**GLT1 – Glutamate synthase [NADH] in Saccharomyces cerevisiae**

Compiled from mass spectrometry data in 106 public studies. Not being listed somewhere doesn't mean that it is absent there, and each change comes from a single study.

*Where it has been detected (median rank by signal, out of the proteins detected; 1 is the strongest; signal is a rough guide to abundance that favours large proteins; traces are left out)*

  cultured cells; rank 290 of 2900 (90 studies, middle half 170 to 460)
  colonies; rank 450 of 2500 (1 study)
  meiotic cells; rank 760 of 2600 (1 study)

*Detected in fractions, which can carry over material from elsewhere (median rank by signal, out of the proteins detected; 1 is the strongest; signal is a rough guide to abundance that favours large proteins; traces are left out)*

  cultured cells, pellet fraction (high molecular weight complexes); rank 35 of 830 (1 study)
  cultured cells, crude membranes; rank 86 of 3500 (1 study)
  cultured cells, ribosomes; rank 100 of 1900 (1 study)
  cultured cells, insoluble fraction; rank 160 of 3000 (2 studies, 120 to 200)
  cultured cells, soluble fraction; rank 170 of 2200 (4 studies, 63 to 200)
  cultured cells, carbonate-washed membranes; rank 220 of 2900 (1 study)
  cultured cells, chromatin; rank 270 of 4300 (2 studies, 240 to 300)
  cultured cells, 78,000 g pellet; rank 270 of 2800 (1 study)
  cultured cells, cytosol; rank 300 of 2600 (1 study)
  cultured cells, 24,000 g pellet; rank 460 of 3400 (1 study)
  cultured cells, monosome fraction F1; rank 270 of 1000 (1 study)
  cultured cells, nucleus; rank 520 of 3400 (2 studies, 150 to 890)
  cultured cells, 12,000 g pellet; rank 600 of 3600 (1 study)
  cultured cells, 1,000 g pellet; rank 670 of 3900 (1 study)
  cultured cells, mitochondria; rank 590 of 2900 (2 studies, 410 to 780)
  cultured cells, 3,000 g pellet; rank 760 of 3900 (1 study)
  cultured cells, 6,000 g pellet; rank 840 of 4000 (1 study)
  cultured cells, vacuolar membrane; rank 710 of 2600 (1 study)

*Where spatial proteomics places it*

  cytosol; yeast cells

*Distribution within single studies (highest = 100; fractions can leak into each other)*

  fractions of cultured cells: whole 100, crude membranes 73, ER membranes, Rtn1 immunoisolation 58, carbonate-washed membranes 50
  fractions of cultured cells: 100 kDa filter retentate 100
  fractions of cultured cells: cytosol 100, 78,000 g pellet 77, 24,000 g pellet 45, 1,000 g pellet 45, down to 6,000 g pellet 31

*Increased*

  nitrogen limitation (C/N 30) vs carbon limitation, in Saccharomyces cerevisiae chemostat cultures at dilution rate 0.2 per hour: 2x (n=2)
  nitrogen limitation (C/N 50) vs carbon limitation, in Saccharomyces cerevisiae chemostat cultures at dilution rate 0.2 per hour: 1.9x (n=2)
  nitrogen limitation (C/N 115) vs carbon limitation, in Saccharomyces cerevisiae chemostat cultures at dilution rate 0.2 per hour: 1.8x (n=2)
  2 h recovery vs YPE growth, wild type, in Saccharomyces cerevisiae cells: 1.7x (n=3)
  desiccated and rehydrated soluble fraction vs total lysate, in clarified lysate of Saccharomyces cerevisiae BY4742 cells from log-phase culture: 1.6x (n=3)
  oleate vs glucose as carbon source, in whole cells of Saccharomyces cerevisiae strain BY4741: 1.7x (n=4)

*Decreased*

  tunicamycin (4 h) vs untreated, in wild-type Saccharomyces cerevisiae cells grown in SCD medium: 1.6x (n=4)
  rpn4 deletion vs wild type, both untreated, in wild-type Saccharomyces cerevisiae cells grown in SCD medium: 1.5x (n=4)
  46 °C for 30 min vs 25 °C, in soluble fraction of Saccharomyces cerevisiae cultures: 9x (n=3)
  NatB catalytic subunit (naa20) knockout vs wild type, both in synthetic complete medium at 30 °C, in BY4741 yeast cells: 1.9x (n=4)
  NatA knockout vs wild type, both grown on glycerol, in BY4741 yeast cells: 2.7x (n=3)
  10 mM 3-AT (15 min) vs untreated, monosome fraction, in sucrose gradient fractions of formaldehyde-crosslinked cytoplasmic extracts from Saccharomyces cerevisiae BY4741 cells: 1.9x (n=4)
  ubc4 deletion vs wild type, in exponentially growing Saccharomyces cerevisiae W303 cells in YEPD medium at 25 °C: 1.4x (n=3)
  8 mM DTT (2 h) vs untreated, in whole-cell homogenate of Saccharomyces cerevisiae (strain SSY122) cells grown in SCD medium: 2x (n=3)
  2 ug/ml tunicamycin (3 h) vs untreated, in whole-cell homogenate of Saccharomyces cerevisiae (strain SSY122) cells grown in SCD medium: 1.6x (n=3)
  ethanol vs glucose as carbon source, wild type, in Saccharomyces cerevisiae cells: 1.6x (n=4)
  prior heat shock vs no heat shock, 1 h glucose starvation, in haploid Saccharomyces cerevisiae cells grown in SCD medium: 1.5x (n=4)
  prior heat shock vs no heat shock, 20 h glucose starvation, in haploid Saccharomyces cerevisiae cells grown in SCD medium: 1.5x (n=4)

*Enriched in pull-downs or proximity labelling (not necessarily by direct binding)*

  Phb2-FLAG pull-down vs untagged wild-type control, LDS elution, in anti-FLAG pull-downs from lysed mitochondria of Saccharomyces cerevisiae: quantified only in Phb2-FLAG (n=3)

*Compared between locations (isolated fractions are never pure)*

  Elo3-isolated ER membranes vs whole cell lysate, in Saccharomyces cerevisiae cells expressing Elo3 bait grown in SCD complete medium: 3.4x lower (n=3)
  Rtn1-isolated ER membranes vs whole cell lysate, in Saccharomyces cerevisiae cells expressing Rtn1 bait grown in SCD complete medium: 2.7x lower (n=3)

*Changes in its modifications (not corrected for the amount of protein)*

  S1570 phosphorylation (Q12680): nocodazole mitotic arrest (90 min) vs early S-phase (30 min) after release from G1, in W303 Saccharomyces cerevisiae cells synchronized in G1 with alpha factor and released: 2.2x lower (n=3)
  S1604 phosphorylation (Q12680): starvation vs exponential growth, in Saccharomyces cerevisiae BY4741 cells: quantified only in Exponential (n=2)
  S33 phosphorylation (Q12680): rapamycin for 1 h vs untreated, in npr1 deletion cells, in Saccharomyces cerevisiae cells grown in synthetic dextrose complete medium: 2.5x higher (n=3)
  S851 phosphorylation (Q12680): nitrogen starvation vs exponential growth, wild type, in Saccharomyces cerevisiae wild-type cells grown in synthetic dextrose complete medium: 3.9x higher (n=6)